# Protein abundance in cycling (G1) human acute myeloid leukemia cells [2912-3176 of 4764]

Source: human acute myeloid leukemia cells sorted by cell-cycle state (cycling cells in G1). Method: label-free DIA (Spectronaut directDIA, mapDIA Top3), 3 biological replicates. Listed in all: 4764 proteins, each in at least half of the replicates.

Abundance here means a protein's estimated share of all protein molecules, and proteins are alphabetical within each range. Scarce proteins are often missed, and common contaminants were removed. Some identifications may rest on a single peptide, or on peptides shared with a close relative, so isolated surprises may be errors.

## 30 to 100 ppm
{"Gene": "ABCD3", "Accession": "P28288", "Protein name": "ATP-binding cassette sub-family D member 3"}
{"Gene": "ACAP1", "Accession": "Q15027", "Protein name": "Arf-GAP with coiled-coil, ANK repeat and PH domain-containing protein 1"}
{"Gene": "ACYP1", "Accession": "P07311", "Protein name": "Acylphosphatase-1"}
{"Gene": "ADGRG1", "Accession": "Q9Y653", "Protein name": "Adhesion G-protein coupled receptor G1"}
{"Gene": "ADO", "Accession": "Q96SZ5", "Protein name": "2-aminoethanethiol dioxygenase"}
{"Gene": "AHCTF1", "Accession": "Q8WYP5", "Protein name": "Protein ELYS"}
{"Gene": "AIF1L", "Accession": "Q9BQI0", "Protein name": "Allograft inflammatory factor 1-like"}
{"Gene": "ALDH3B1", "Accession": "P43353", "Protein name": "Aldehyde dehydrogenase family 3 member B1"}
{"Gene": "ALG1", "Accession": "Q9BT22", "Protein name": "Chitobiosyldiphosphodolichol beta-mannosyltransferase"}
{"Gene": "APAF1", "Accession": "O14727", "Protein name": "Apoptotic protease-activating factor 1"}
{"Gene": "ARAF", "Accession": "P10398", "Protein name": "Serine/threonine-protein kinase A-Raf"}
{"Gene": "ARFGEF1", "Accession": "Q9Y6D6", "Protein name": "Brefeldin A-inhibited guanine nucleotide-exchange protein 1"}
{"Gene": "ARID2", "Accession": "Q68CP9", "Protein name": "AT-rich interactive domain-containing protein 2"}
{"Gene": "B3GAT3", "Accession": "O94766", "Protein name": "Galactosylgalactosylxylosylprotein 3-beta-glucuronosyltransferase 3"}
{"Gene": "BAK1", "Accession": "Q16611", "Protein name": "Bcl-2 homologous antagonist/killer"}
{"Gene": "CCDC51", "Accession": "Q96ER9", "Protein name": "Mitochondrial potassium channel"}
{"Gene": "CDC16", "Accession": "Q13042", "Protein name": "Cell division cycle protein 16 homolog"}
{"Gene": "CDK9", "Accession": "P50750", "Protein name": "Cyclin-dependent kinase 9"}
{"Gene": "CETN2", "Accession": "P41208", "Protein name": "Centrin-2"}
{"Gene": "CLASP2", "Accession": "O75122", "Protein name": "CLIP-associating protein 2"}
{"Gene": "CPSF4", "Accession": "O95639", "Protein name": "Cleavage and polyadenylation specificity factor subunit 4"}
{"Gene": "CYP20A1", "Accession": "Q6UW02", "Protein name": "Cytochrome P450 20A1"}
{"Gene": "DCTN3", "Accession": "O75935", "Protein name": "Dynactin subunit 3"}
{"Gene": "DCUN1D5", "Accession": "Q9BTE7", "Protein name": "DCN1-like protein 5"}
{"Gene": "DDX54", "Accession": "Q8TDD1", "Protein name": "ATP-dependent RNA helicase DDX54"}
{"Gene": "DHX29", "Accession": "Q7Z478", "Protein name": "ATP-dependent RNA helicase DHX29"}
{"Gene": "DIDO1", "Accession": "Q9BTC0", "Protein name": "Death-inducer obliterator 1"}
{"Gene": "DIP2B", "Accession": "Q9P265", "Protein name": "Disco-interacting protein 2 homolog B"}
{"Gene": "DMXL2", "Accession": "Q8TDJ6", "Protein name": "DmX-like protein 2"}
{"Gene": "EHMT2", "Accession": "Q96KQ7", "Protein name": "Histone-lysine N-methyltransferase EHMT2"}
{"Gene": "EML2", "Accession": "O95834", "Protein name": "Echinoderm microtubule-associated protein-like 2"}
{"Gene": "ENY2", "Accession": "Q9NPA8", "Protein name": "Transcription and mRNA export factor ENY2"}
{"Gene": "EXOC2", "Accession": "Q96KP1", "Protein name": "Exocyst complex component 2"}
{"Gene": "EXOC5", "Accession": "O00471", "Protein name": "Exocyst complex component 5"}
{"Gene": "FAAH", "Accession": "O00519", "Protein name": "Fatty-acid amide hydrolase 1"}
{"Gene": "GBF1", "Accession": "Q92538", "Protein name": "Golgi-specific brefeldin A-resistance guanine nucleotide exchange factor 1"}
{"Gene": "GFPT1", "Accession": "Q06210", "Protein name": "Glutamine--fructose-6-phosphate aminotransferase [isomerizing] 1"}
{"Gene": "GSPT2", "Accession": "Q8IYD1", "Protein name": "Eukaryotic peptide chain release factor GTP-binding subunit ERF3B"}
{"Gene": "GTSF1", "Accession": "Q8WW33", "Protein name": "Gametocyte-specific factor 1"}
{"Gene": "HDAC3", "Accession": "O15379", "Protein name": "Histone deacetylase 3"}
{"Gene": "HECTD3", "Accession": "Q5T447", "Protein name": "E3 ubiquitin-protein ligase HECTD3"}
{"Gene": "HOOK3", "Accession": "Q86VS8", "Protein name": "Protein Hook homolog 3"}
{"Gene": "HPF1", "Accession": "Q9NWY4", "Protein name": "Histone PARylation factor 1"}
{"Gene": "IDI1", "Accession": "Q13907", "Protein name": "Isopentenyl-diphosphate Delta-isomerase 1"}
{"Gene": "IKBKG", "Accession": "Q9Y6K9", "Protein name": "NF-kappa-B essential modulator"}
{"Gene": "INTS12", "Accession": "Q96CB8", "Protein name": "Integrator complex subunit 12"}
{"Gene": "IRAK4", "Accession": "Q9NWZ3", "Protein name": "Interleukin-1 receptor-associated kinase 4"}
{"Gene": "LNPK", "Accession": "Q9C0E8", "Protein name": "Endoplasmic reticulum junction formation protein lunapark"}
{"Gene": "LSS", "Accession": "P48449", "Protein name": "Lanosterol synthase"}
{"Gene": "MAP2K4", "Accession": "P45985", "Protein name": "Dual specificity mitogen-activated protein kinase kinase 4"}
{"Gene": "MAP4K1", "Accession": "Q92918", "Protein name": "Mitogen-activated protein kinase kinase kinase kinase 1"}
{"Gene": "MAP7D1", "Accession": "Q3KQU3", "Protein name": "MAP7 domain-containing protein 1"}
{"Gene": "MDN1", "Accession": "Q9NU22", "Protein name": "Midasin"}
{"Gene": "MEIS1", "Accession": "O00470", "Protein name": "Homeobox protein Meis1"}
{"Gene": "MIDEAS", "Accession": "Q6PJG2", "Protein name": "Mitotic deacetylase-associated SANT domain protein"}
{"Gene": "MIEN1", "Accession": "Q9BRT3", "Protein name": "Migration and invasion enhancer 1"}
{"Gene": "MIER1", "Accession": "Q8N108", "Protein name": "Mesoderm induction early response protein 1"}
{"Gene": "MIOS", "Accession": "Q9NXC5", "Protein name": "GATOR2 complex protein MIOS"}
{"Gene": "MPHOSPH8", "Accession": "Q99549", "Protein name": "M-phase phosphoprotein 8"}
{"Gene": "MRPL14", "Accession": "Q6P1L8", "Protein name": "Large ribosomal subunit protein uL14m"}
{"Gene": "MRPL53", "Accession": "Q96EL3", "Protein name": "Large ribosomal subunit protein mL53"}
{"Gene": "MRPL55", "Accession": "Q7Z7F7", "Protein name": "Large ribosomal subunit protein mL55"}
{"Gene": "MRPL9", "Accession": "Q9BYD2", "Protein name": "Large ribosomal subunit protein bL9m"}
{"Gene": "MRPS15", "Accession": "P82914", "Protein name": "Small ribosomal subunit protein uS15m"}
{"Gene": "MRPS5", "Accession": "P82675", "Protein name": "Small ribosomal subunit protein uS5m"}
{"Gene": "MSRB3", "Accession": "Q8IXL7", "Protein name": "Methionine-R-sulfoxide reductase B3"}
{"Gene": "MYO5C", "Accession": "Q9NQX4", "Protein name": "Unconventional myosin-Vc"}
{"Gene": "NACC1", "Accession": "Q96RE7", "Protein name": "Nucleus accumbens-associated protein 1"}
{"Gene": "NADSYN1", "Accession": "Q6IA69", "Protein name": "Glutamine-dependent NAD(+) synthetase"}
{"Gene": "NDUFA3", "Accession": "O95167", "Protein name": "NADH dehydrogenase [ubiquinone] 1 alpha subcomplex subunit 3"}
{"Gene": "NFU1", "Accession": "Q9UMS0", "Protein name": "NFU1 iron-sulfur cluster scaffold homolog, mitochondrial"}
{"Gene": "NHLRC2", "Accession": "Q8NBF2", "Protein name": "NHL repeat-containing protein 2"}
{"Gene": "NLRP2", "Accession": "Q9NX02", "Protein name": "NACHT, LRR and PYD domains-containing protein 2"}
{"Gene": "NOC3L", "Accession": "Q8WTT2", "Protein name": "Nucleolar complex protein 3 homolog"}
{"Gene": "NOP16", "Accession": "Q9Y3C1", "Protein name": "Nucleolar protein 16"}
{"Gene": "NOP9", "Accession": "Q86U38", "Protein name": "Nucleolar protein 9"}
{"Gene": "NPEPL1", "Accession": "Q8NDH3", "Protein name": "Probable aminopeptidase NPEPL1"}
{"Gene": "NTHL1", "Accession": "P78549", "Protein name": "Endonuclease III-like protein 1"}
{"Gene": "PDLIM2", "Accession": "Q96JY6", "Protein name": "PDZ and LIM domain protein 2"}
{"Gene": "PEF1", "Accession": "Q9UBV8", "Protein name": "Peflin"}
{"Gene": "PEX19", "Accession": "P40855", "Protein name": "Peroxisomal biogenesis factor 19"}
{"Gene": "PHYHD1", "Accession": "Q5SRE7", "Protein name": "Phytanoyl-CoA dioxygenase domain-containing protein 1"}
{"Gene": "PMS2", "Accession": "P54278", "Protein name": "Mismatch repair endonuclease PMS2"}
{"Gene": "POLR3B", "Accession": "Q9NW08", "Protein name": "DNA-directed RNA polymerase III subunit RPC2"}
{"Gene": "POU2F1", "Accession": "P14859", "Protein name": "POU domain, class 2, transcription factor 1"}
{"Gene": "PPP4R2", "Accession": "Q9NY27", "Protein name": "Serine/threonine-protein phosphatase 4 regulatory subunit 2"}
{"Gene": "PRAF2", "Accession": "O60831", "Protein name": "PRA1 family protein 2"}
{"Gene": "PREB", "Accession": "Q9HCU5", "Protein name": "Guanine nucleotide-exchange factor SEC12"}
{"Gene": "PREX1", "Accession": "Q8TCU6", "Protein name": "Phosphatidylinositol 3,4,5-trisphosphate-dependent Rac exchanger 1 protein"}
{"Gene": "PRRC1", "Accession": "Q96M27", "Protein name": "Protein PRRC1"}
{"Gene": "PSD4", "Accession": "Q8NDX1", "Protein name": "PH and SEC7 domain-containing protein 4"}
{"Gene": "RAB1A", "Accession": "P62820", "Protein name": "Ras-related protein Rab-1A"}
{"Gene": "RABL3", "Accession": "Q5HYI8", "Protein name": "Rab-like protein 3"}
{"Gene": "RAF1", "Accession": "P04049", "Protein name": "RAF proto-oncogene serine/threonine-protein kinase"}
{"Gene": "RBBP6", "Accession": "Q7Z6E9", "Protein name": "E3 ubiquitin-protein ligase RBBP6"}
{"Gene": "RBM28", "Accession": "Q9NW13", "Protein name": "RNA-binding protein 28"}
{"Gene": "RDH14", "Accession": "Q9HBH5", "Protein name": "Retinol dehydrogenase 14"}
{"Gene": "RMDN1", "Accession": "Q96DB5", "Protein name": "Regulator of microtubule dynamics protein 1"}
{"Gene": "RUNX2", "Accession": "Q13950", "Protein name": "Runt-related transcription factor 2"}
{"Gene": "SAAL1", "Accession": "Q96ER3", "Protein name": "Protein SAAL1"}
{"Gene": "SCARB2", "Accession": "Q14108", "Protein name": "Lysosome membrane protein 2"}
{"Gene": "SEC24B", "Accession": "O95487", "Protein name": "Protein transport protein Sec24B"}
{"Gene": "SHOC2", "Accession": "Q9UQ13", "Protein name": "Leucine-rich repeat protein SHOC-2"}
{"Gene": "SLC16A3", "Accession": "O15427", "Protein name": "Monocarboxylate transporter 4"}
{"Gene": "SLC39A11", "Accession": "Q8N1S5", "Protein name": "Zinc transporter ZIP11"}
{"Gene": "SNAP29", "Accession": "O95721", "Protein name": "Synaptosomal-associated protein 29"}
{"Gene": "SPG21", "Accession": "Q9NZD8", "Protein name": "Maspardin"}
{"Gene": "SPOUT1", "Accession": "Q5T280", "Protein name": "28S rRNA (uridine-N(3))-methyltransferase"}
{"Gene": "STAMBP", "Accession": "O95630", "Protein name": "STAM-binding protein"}
{"Gene": "STAU2", "Accession": "Q9NUL3", "Protein name": "Double-stranded RNA-binding protein Staufen homolog 2"}
{"Gene": "SURF1", "Accession": "Q15526", "Protein name": "Surfeit locus protein 1"}
{"Gene": "SYNE3", "Accession": "Q6ZMZ3", "Protein name": "Nesprin-3"}
{"Gene": "TATDN1", "Accession": "Q6P1N9", "Protein name": "Deoxyribonuclease TATDN1"}
{"Gene": "TBCE", "Accession": "Q15813", "Protein name": "Tubulin-specific chaperone E"}
{"Gene": "TBRG4", "Accession": "Q969Z0", "Protein name": "FAST kinase domain-containing protein 4"}
{"Gene": "THOC7", "Accession": "Q6I9Y2", "Protein name": "THO complex subunit 7"}
{"Gene": "TMEM263", "Accession": "Q8WUH6", "Protein name": "Transmembrane protein 263"}
{"Gene": "TRIR", "Accession": "Q9BQ61", "Protein name": "Telomerase RNA component interacting RNase"}
{"Gene": "UBAP2", "Accession": "Q5T6F2", "Protein name": "Ubiquitin-associated protein 2"}
{"Gene": "UBR5", "Accession": "O95071", "Protein name": "E3 ubiquitin-protein ligase UBR5"}
{"Gene": "UPF3B", "Accession": "Q9BZI7", "Protein name": "Regulator of nonsense transcripts 3B"}
{"Gene": "URB1", "Accession": "O60287", "Protein name": "Nucleolar pre-ribosomal-associated protein 1"}
{"Gene": "VCPIP1", "Accession": "Q96JH7", "Protein name": "Deubiquitinating protein VCPIP1"}
{"Gene": "VPS36", "Accession": "Q86VN1", "Protein name": "Vacuolar protein-sorting-associated protein 36"}
{"Gene": "WAPL", "Accession": "Q7Z5K2", "Protein name": "Wings apart-like protein homolog"}
{"Gene": "WASHC2C", "Accession": "Q9Y4E1", "Protein name": "WASH complex subunit 2C"}
{"Gene": "WDHD1", "Accession": "O75717", "Protein name": "WD repeat and HMG-box DNA-binding protein 1"}
{"Gene": "WIPI2", "Accession": "Q9Y4P8", "Protein name": "WD repeat domain phosphoinositide-interacting protein 2"}
{"Gene": "XPO4", "Accession": "Q9C0E2", "Protein name": "Exportin-4"}
{"Gene": "ZC3H13", "Accession": "Q5T200", "Protein name": "Zinc finger CCCH domain-containing protein 13"}
{"Gene": "ZCCHC8", "Accession": "Q6NZY4", "Protein name": "Zinc finger CCHC domain-containing protein 8"}
{"Gene": "ZMYM2", "Accession": "Q9UBW7", "Protein name": "Zinc finger MYM-type protein 2"}
{"Gene": "ZNF609", "Accession": "O15014", "Protein name": "Zinc finger protein 609"}

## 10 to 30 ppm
{"Gene": "ACOX3", "Accession": "O15254", "Protein": "Peroxisomal acyl-coenzyme A oxidase 3"}
{"Gene": "AGFG1", "Accession": "P52594", "Protein": "Arf-GAP domain and FG repeat-containing protein 1"}
{"Gene": "ALCAM", "Accession": "Q13740", "Protein": "CD166 antigen"}
{"Gene": "ANO10", "Accession": "Q9NW15", "Protein": "Anoctamin-10"}
{"Gene": "APOBEC3G", "Accession": "Q9HC16", "Protein": "DNA dC->dU-editing enzyme APOBEC-3G"}
{"Gene": "APOO", "Accession": "Q9BUR5", "Protein": "MICOS complex subunit MIC26"}
{"Gene": "ARFGAP3", "Accession": "Q9NP61", "Protein": "ADP-ribosylation factor GTPase-activating protein 3"}
{"Gene": "ASCC3", "Accession": "Q8N3C0", "Protein": "Activating signal cointegrator 1 complex subunit 3"}
{"Gene": "ATAD3B", "Accession": "Q5T9A4", "Protein": "ATPase family AAA domain-containing protein 3B"}
{"Gene": "ATF7IP", "Accession": "Q6VMQ6", "Protein": "Activating transcription factor 7-interacting protein 1"}
{"Gene": "ATP6AP1", "Accession": "Q15904", "Protein": "V-type proton ATPase subunit S1"}
{"Gene": "BICD2", "Accession": "Q8TD16", "Protein": "Protein bicaudal D homolog 2"}
{"Gene": "BUD13", "Accession": "Q9BRD0", "Protein": "BUD13 homolog"}
{"Gene": "C2orf49", "Accession": "Q9BVC5", "Protein": "Ashwin"}
{"Gene": "CCDC12", "Accession": "Q8WUD4", "Protein": "Coiled-coil domain-containing protein 12"}
{"Gene": "CCDC25", "Accession": "Q86WR0", "Protein": "Coiled-coil domain-containing protein 25"}
{"Gene": "CCDC90B", "Accession": "Q9GZT6", "Protein": "Coiled-coil domain-containing protein 90B, mitochondrial"}
{"Gene": "CDK5", "Accession": "Q00535", "Protein": "Cyclin-dependent kinase 5"}
{"Gene": "CEP170", "Accession": "Q5SW79", "Protein": "Centrosomal protein of 170 kDa"}
{"Gene": "CHD2", "Accession": "O14647", "Protein": "Chromodomain-helicase-DNA-binding protein 2"}
{"Gene": "CHMP1A", "Accession": "Q9HD42", "Protein": "Charged multivesicular body protein 1a"}
{"Gene": "CHTF18", "Accession": "Q8WVB6", "Protein": "Chromosome transmission fidelity protein 18 homolog"}
{"Gene": "CMSS1", "Accession": "Q9BQ75", "Protein": "Protein CMSS1"}
{"Gene": "COIL", "Accession": "P38432", "Protein": "Coilin"}
{"Gene": "COMMD3", "Accession": "Q9UBI1", "Protein": "COMM domain-containing protein 3"}
{"Gene": "COMMD5", "Accession": "Q9GZQ3", "Protein": "COMM domain-containing protein 5"}
{"Gene": "CTR9", "Accession": "Q6PD62", "Protein": "RNA polymerase-associated protein CTR9 homolog"}
{"Gene": "DAXX", "Accession": "Q9UER7", "Protein": "Death domain-associated protein 6"}
{"Gene": "DDX20", "Accession": "Q9UHI6", "Protein": "Probable ATP-dependent RNA helicase DDX20"}
{"Gene": "DHX16", "Accession": "O60231", "Protein": "Pre-mRNA-splicing factor ATP-dependent RNA helicase DHX16"}
{"Gene": "DHX8", "Accession": "Q14562", "Protein": "ATP-dependent RNA helicase DHX8"}
{"Gene": "DMAC2L", "Accession": "Q99766", "Protein": "ATP synthase subunit s, mitochondrial"}
{"Gene": "DNAJC13", "Accession": "O75165", "Protein": "DnaJ homolog subfamily C member 13"}
{"Gene": "DPP9", "Accession": "Q86TI2", "Protein": "Dipeptidyl peptidase 9"}
{"Gene": "EIF4G3", "Accession": "O43432", "Protein": "Eukaryotic translation initiation factor 4 gamma 3"}
{"Gene": "EP400", "Accession": "Q96L91", "Protein": "E1A-binding protein p400"}
{"Gene": "ERCC2", "Accession": "P18074", "Protein": "General transcription and DNA repair factor IIH helicase subunit XPD"}
{"Gene": "EXOC8", "Accession": "Q8IYI6", "Protein": "Exocyst complex component 8"}
{"Gene": "FGFR1OP2", "Accession": "Q9NVK5", "Protein": "FGFR1 oncogene partner 2"}
{"Gene": "FHOD1", "Accession": "Q9Y613", "Protein": "FH1/FH2 domain-containing protein 1"}
{"Gene": "FLAD1", "Accession": "Q8NFF5", "Protein": "FAD synthase"}
{"Gene": "FUNDC2", "Accession": "Q9BWH2", "Protein": "FUN14 domain-containing protein 2"}
{"Gene": "GALNT1", "Accession": "Q10472", "Protein": "Polypeptide N-acetylgalactosaminyltransferase 1"}
{"Gene": "GGPS1", "Accession": "O95749", "Protein": "Geranylgeranyl pyrophosphate synthase"}
{"Gene": "GINS3", "Accession": "Q9BRX5", "Protein": "DNA replication complex GINS protein PSF3"}
{"Gene": "GLMN", "Accession": "Q92990", "Protein": "Glomulin"}
{"Gene": "GMFB", "Accession": "P60983", "Protein": "Glia maturation factor beta"}
{"Gene": "GMPPA", "Accession": "Q96IJ6", "Protein": "Mannose-1-phosphate guanylyltransferase regulatory subunit alpha"}
{"Gene": "HAAO", "Accession": "P46952", "Protein": "3-hydroxyanthranilate 3,4-dioxygenase"}
{"Gene": "IER3IP1", "Accession": "Q9Y5U9", "Protein": "Immediate early response 3-interacting protein 1"}
{"Gene": "IL1RAP", "Accession": "Q9NPH3", "Protein": "Interleukin-1 receptor accessory protein"}
{"Gene": "INF2", "Accession": "Q27J81", "Protein": "Inverted formin-2"}
{"Gene": "IRF2BPL", "Accession": "Q9H1B7", "Protein": "Probable E3 ubiquitin-protein ligase IRF2BPL"}
{"Gene": "ITSN2", "Accession": "Q9NZM3", "Protein": "Intersectin-2"}
{"Gene": "JUND", "Accession": "P17535", "Protein": "Transcription factor JunD"}
{"Gene": "KAT7", "Accession": "O95251", "Protein": "Histone acetyltransferase KAT7"}
{"Gene": "KLC4", "Accession": "Q9NSK0", "Protein": "Kinesin light chain 4"}
{"Gene": "L2HGDH", "Accession": "Q9H9P8", "Protein": "L-2-hydroxyglutarate dehydrogenase, mitochondrial"}
{"Gene": "LAIR1", "Accession": "Q6GTX8", "Protein": "Leukocyte-associated immunoglobulin-like receptor 1"}
{"Gene": "LCMT1", "Accession": "Q9UIC8", "Protein": "Leucine carboxyl methyltransferase 1"}
{"Gene": "LENG8", "Accession": "Q96PV6", "Protein": "Leukocyte receptor cluster member 8"}
{"Gene": "LMAN2L", "Accession": "Q9H0V9", "Protein": "VIP36-like protein"}
{"Gene": "LTV1", "Accession": "Q96GA3", "Protein": "Protein LTV1 homolog"}
{"Gene": "LYRM7", "Accession": "Q5U5X0", "Protein": "Complex III assembly factor LYRM7"}
{"Gene": "MAP1LC3B2/MAP1LC3B", "Accession": "A6NCE7", "Protein": "Microtubule-associated protein 1 light chain 3 beta 2"}
{"Gene": "METTL26", "Accession": "Q96S19", "Protein": "Methyltransferase-like 26"}
{"Gene": "MFSD10", "Accession": "Q14728", "Protein": "Major facilitator superfamily domain-containing protein 10"}
{"Gene": "MMTAG2", "Accession": "Q9BU76", "Protein": "Multiple myeloma tumor-associated protein 2"}
{"Gene": "MRPS10", "Accession": "P82664", "Protein": "Small ribosomal subunit protein uS10m"}
{"Gene": "MRPS26", "Accession": "Q9BYN8", "Protein": "Small ribosomal subunit protein mS26"}
{"Gene": "MSH3", "Accession": "P20585", "Protein": "DNA mismatch repair protein Msh3"}
{"Gene": "MTIF2", "Accession": "P46199", "Protein": "Translation initiation factor IF-2, mitochondrial"}
{"Gene": "MYD88", "Accession": "Q99836", "Protein": "Myeloid differentiation primary response protein MyD88"}
{"Gene": "NAGA", "Accession": "P17050", "Protein": "Alpha-N-acetylgalactosaminidase"}
{"Gene": "NAPG", "Accession": "Q99747", "Protein": "Gamma-soluble NSF attachment protein"}
{"Gene": "NELFCD", "Accession": "Q8IXH7", "Protein": "Negative elongation factor C/D"}
{"Gene": "NEMF", "Accession": "O60524", "Protein": "Ribosome quality control complex subunit NEMF"}
{"Gene": "NOL10", "Accession": "Q9BSC4", "Protein": "Nucleolar protein 10"}
{"Gene": "NOL8", "Accession": "Q76FK4", "Protein": "Nucleolar protein 8"}
{"Gene": "NPM3", "Accession": "O75607", "Protein": "Nucleoplasmin-3"}
{"Gene": "NR2C2", "Accession": "P49116", "Protein": "Nuclear receptor subfamily 2 group C member 2"}
{"Gene": "NT5C", "Accession": "Q8TCD5", "Protein": "5'(3')-deoxyribonucleotidase, cytosolic type"}
{"Gene": "NUB1", "Accession": "Q9Y5A7", "Protein": "NEDD8 ultimate buster 1"}
{"Gene": "OAS3", "Accession": "Q9Y6K5", "Protein": "2'-5'-oligoadenylate synthase 3"}
{"Gene": "OXA1L", "Accession": "Q15070", "Protein": "Mitochondrial inner membrane protein OXA1L"}
{"Gene": "PAG1", "Accession": "Q9NWQ8", "Protein": "Phosphoprotein associated with glycosphingolipid-enriched microdomains 1"}
{"Gene": "PALD1", "Accession": "Q9ULE6", "Protein": "Paladin"}
{"Gene": "PALM2AKAP2", "Accession": "Q9Y2D5", "Protein": "PALM2-AKAP2 fusion protein"}
{"Gene": "PCID2", "Accession": "Q5JVF3", "Protein": "PCI domain-containing protein 2"}
{"Gene": "PDE6D", "Accession": "O43924", "Protein": "Retinal rod rhodopsin-sensitive cGMP 3',5'-cyclic phosphodiesterase subunit delta"}
{"Gene": "PDK3", "Accession": "Q15120", "Protein": "[Pyruvate dehydrogenase (acetyl-transferring)] kinase isozyme 3, mitochondrial"}
{"Gene": "PHKA2", "Accession": "P46019", "Protein": "Phosphorylase b kinase regulatory subunit alpha, liver isoform"}
{"Gene": "PHKB", "Accession": "Q93100", "Protein": "Phosphorylase b kinase regulatory subunit beta"}
{"Gene": "PLCB3", "Accession": "Q01970", "Protein": "1-phosphatidylinositol 4,5-bisphosphate phosphodiesterase beta-3"}
{"Gene": "PLOD1", "Accession": "Q02809", "Protein": "Procollagen-lysine,2-oxoglutarate 5-dioxygenase 1"}
{"Gene": "POLR2D", "Accession": "O15514", "Protein": "DNA-directed RNA polymerase II subunit RPB4"}
{"Gene": "PTGR2", "Accession": "Q8N8N7", "Protein": "Prostaglandin reductase 2"}
{"Gene": "RAB11FIP1", "Accession": "Q6WKZ4", "Protein": "Rab11 family-interacting protein 1"}
{"Gene": "RABEP1", "Accession": "Q15276", "Protein": "Rab GTPase-binding effector protein 1"}
{"Gene": "REPIN1", "Accession": "Q9BWE0", "Protein": "DNA-binding protein REPIN1"}
{"Gene": "RER1", "Accession": "O15258", "Protein": "Protein RER1"}
{"Gene": "RETREG3", "Accession": "Q86VR2", "Protein": "Reticulophagy regulator 3"}
{"Gene": "RHEB", "Accession": "Q15382", "Protein": "GTP-binding protein Rheb"}
{"Gene": "RIDA", "Accession": "P52758", "Protein": "2-iminobutanoate/2-iminopropanoate deaminase"}
{"Gene": "RRP1", "Accession": "P56182", "Protein": "Ribosomal RNA processing protein 1 homolog A"}
{"Gene": "SCAF1", "Accession": "Q9H7N4", "Protein": "Splicing factor, arginine/serine-rich 19"}
{"Gene": "SDHD", "Accession": "O14521", "Protein": "Succinate dehydrogenase [ubiquinone] cytochrome b small subunit, mitochondrial"}
{"Gene": "SENP3", "Accession": "Q9H4L4", "Protein": "Sentrin-specific protease 3"}
{"Gene": "SLC25A19", "Accession": "Q9HC21", "Protein": "Mitochondrial thiamine pyrophosphate carrier"}
{"Gene": "SLC2A1", "Accession": "P11166", "Protein": "Solute carrier family 2, facilitated glucose transporter member 1"}
{"Gene": "SLFN11", "Accession": "Q7Z7L1", "Protein": "Schlafen family member 11"}
{"Gene": "SMIM20", "Accession": "Q8N5G0", "Protein": "Small integral membrane protein 20"}
{"Gene": "STAU1", "Accession": "O95793", "Protein": "Double-stranded RNA-binding protein Staufen homolog 1"}
{"Gene": "STRIP1", "Accession": "Q5VSL9", "Protein": "Striatin-interacting protein 1"}
{"Gene": "SUGP1", "Accession": "Q8IWZ8", "Protein": "SURP and G-patch domain-containing protein 1"}
{"Gene": "TBCC", "Accession": "Q15814", "Protein": "Tubulin-specific chaperone C"}
{"Gene": "TGFB1", "Accession": "P01137", "Protein": "Transforming growth factor beta-1 proprotein"}
{"Gene": "TGFBRAP1", "Accession": "Q8WUH2", "Protein": "Transforming growth factor-beta receptor-associated protein 1"}
{"Gene": "TMA16", "Accession": "Q96EY4", "Protein": "Translation machinery-associated protein 16"}
{"Gene": "TOX4", "Accession": "O94842", "Protein": "TOX high mobility group box family member 4"}
{"Gene": "TRAPPC11", "Accession": "Q7Z392", "Protein": "Trafficking protein particle complex subunit 11"}
{"Gene": "TRAPPC2L", "Accession": "Q9UL33", "Protein": "Trafficking protein particle complex subunit 2-like protein"}
{"Gene": "TRIP12", "Accession": "Q14669", "Protein": "E3 ubiquitin-protein ligase TRIP12"}
{"Gene": "UBE2L6", "Accession": "O14933", "Protein": "Ubiquitin/ISG15-conjugating enzyme E2 L6"}
{"Gene": "UBQLN2", "Accession": "Q9UHD9", "Protein": "Ubiquilin-2"}
{"Gene": "UQCC1", "Accession": "Q9NVA1", "Protein": "Ubiquinol-cytochrome c reductase complex assembly factor 1"}
{"Gene": "URB2", "Accession": "Q14146", "Protein": "Unhealthy ribosome biogenesis protein 2 homolog"}
{"Gene": "URI1", "Accession": "O94763", "Protein": "Unconventional prefoldin RPB5 interactor 1"}
{"Gene": "WDR11", "Accession": "Q9BZH6", "Protein": "WD repeat-containing protein 11"}
{"Gene": "WDR4", "Accession": "P57081", "Protein": "tRNA (guanine-N(7)-)-methyltransferase non-catalytic subunit WDR4"}
{"Gene": "WIZ", "Accession": "O95785", "Protein": "Protein Wiz"}
{"Gene": "XRN1", "Accession": "Q8IZH2", "Protein": "5'-3' exoribonuclease 1"}